Rattus norvegicus Luc7l, LUC7-like

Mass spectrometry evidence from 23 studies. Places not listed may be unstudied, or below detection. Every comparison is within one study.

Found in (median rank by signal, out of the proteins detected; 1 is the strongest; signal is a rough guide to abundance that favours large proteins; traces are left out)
  INS-1 cells; rank 1200 of 5000 (1 study)
  R28 cells; rank 1300 of 4200 (1 study)
  heart primordium; rank 2100 of 7200 (1 study)
  astrocytes; rank 1500 of 3700 (1 study)
  RCS cells; rank 1700 of 3400 (1 study)
  bone marrow mesenchymal stromal cells; rank 2700 of 7300 (1 study)
  neurointermediate lobe of pituitary; rank 2700 of 7000 (1 study)
  cerebellum molecular layer; rank 2300 of 5100 (1 study)
  oligodendrocyte precursor cells; rank 1900 of 3400 (1 study)
  cultured neuronal cells; rank 2900 of 6300 (1 study)
  cortical neurons; rank 2500 of 4700 (1 study)
  thymus; rank 2300 of 3800 (1 study)
  medial prefrontal cortex; rank 2700 of 4500 (1 study)
  primitive heart tube; rank 3400 of 7100 (1 study)
  cardiomyocytes; rank 2600 of 4000 (1 study)
  cerebellar white matter; rank 3000 of 4900 (1 study)
  frontal cortex; rank 3000 of 4800 (1 study)
  brain; rank 3400 of 6100 (2 studies, 2500 to 4300)
  hippocampus; rank 4300 of 8000 (3 studies, 2100 to 4900)
  NR8383 cells; rank 3700 of 6000 (1 study)
  testis; rank 3800 of 5600 (1 study)

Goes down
  membrane-enriched fraction of rat L6 myoblast cell line differentiated into myotubes; 3 days of differentiation vs undifferentiated myoblasts: 1.6× (n=3)
  membrane-enriched fraction of rat L6 myoblast cell line differentiated into myotubes; 7-day myotubes vs undifferentiated myoblasts: 1.8× (n=3)